Drosophila melanogaster Msh6 Probable DNA mismatch repair protein Msh6

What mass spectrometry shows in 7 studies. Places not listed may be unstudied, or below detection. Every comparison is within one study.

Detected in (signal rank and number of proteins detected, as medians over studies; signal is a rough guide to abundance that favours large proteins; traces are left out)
preblastoderm embryo extract | rank 390 of 2500 (1 study)
S2R+ cells | rank 850 of 4200 (1 study)
embryo | rank 1100 of 1600 (1 study)
testis | rank 3700 of 5700 (1 study)

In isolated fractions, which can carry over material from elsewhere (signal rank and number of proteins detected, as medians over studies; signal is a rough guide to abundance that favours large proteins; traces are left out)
ovarian somatic cells, chromatin | rank 160 of 690 (1 study)
L2-4 cells, final pellet | rank 900 of 3300 (1 study)

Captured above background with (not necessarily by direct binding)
detour:GFP pull-down vs GFP alone — anti-GFP pull-downs from Drosophila S2 cells vs anti-GFP pull-downs from Drosophila S2 cells expressing GFP — quantified only in detour:GFP (n=3)